## Apolipoprotein A-II (APOA2) in Sus scrofa

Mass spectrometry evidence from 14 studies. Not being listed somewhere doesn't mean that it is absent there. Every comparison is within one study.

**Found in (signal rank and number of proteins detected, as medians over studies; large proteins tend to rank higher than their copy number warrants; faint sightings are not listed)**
* blood plasma: #52 of 1000 (1 study)
* lung: #210 of 2800 (2 studies, 110 to 300)
* blood serum: #75 of 320 (1 study)
* right atrium: #570 of 5200 (1 study)
* liver: #700 of 5600 (1 study)
* heart left ventricle: #580 of 3500 (1 study)
* right ventricle: #910 of 5000 (1 study)
* left ventricle: #950 of 5000 (1 study)
* left atrium: #1300 of 5200 (1 study)
* lung upper lobe: #1000 of 2900 (1 study)
* lung lower lobe: #1200 of 3200 (1 study)
* longissimus dorsi muscle: #1800 of 5100 (1 study)
* lung: #2400 of 6100 (1 study)
* pancreas: #2700 of 6500 (2 studies, 1100 to 4200)

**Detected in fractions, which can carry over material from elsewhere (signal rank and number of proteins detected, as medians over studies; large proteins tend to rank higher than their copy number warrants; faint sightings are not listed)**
* blood serum, depleted of abundant proteins: #37 of 390 (1 study)
* blood plasma, depleted of abundant proteins: #300 of 1100 (1 study)

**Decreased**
* blood plasma of female Yorkshire pigs depleted of abundant proteins, 36 h into the experiment | abdominal sepsis with early APRV vs sham laparotomy | 2-fold (n=4)